Title: TGGT1_268176, Uncharacterized protein in Toxoplasma gondii

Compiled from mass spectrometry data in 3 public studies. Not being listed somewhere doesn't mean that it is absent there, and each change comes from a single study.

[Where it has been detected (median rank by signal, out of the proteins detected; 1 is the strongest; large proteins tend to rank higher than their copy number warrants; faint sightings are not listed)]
• tachyzoites | no. 2700 of 4400 (1 study)

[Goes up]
• 1% oxygen vs 21% oxygen, in parasites with wild-type TgPRO [Toxoplasma gondii tachyzoites (RH dKU80 background) complemented with TgPRO, grown in human fibroblasts and isolated]: 1.4× (n=3)
• 1% oxygen vs 21% oxygen, in parasites with RNA-binding-deficient TgPRO mutant [Toxoplasma gondii tachyzoites (RH dKU80 background) complemented with TgPRO, grown in human fibroblasts and isolated]: 1.5× (n=3)

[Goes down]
• iron depletion (deferoxamine) vs control [Toxoplasma gondii GT1 tachyzoites purified from infected human foreskin fibroblast cultures]: 4.4× (n=3)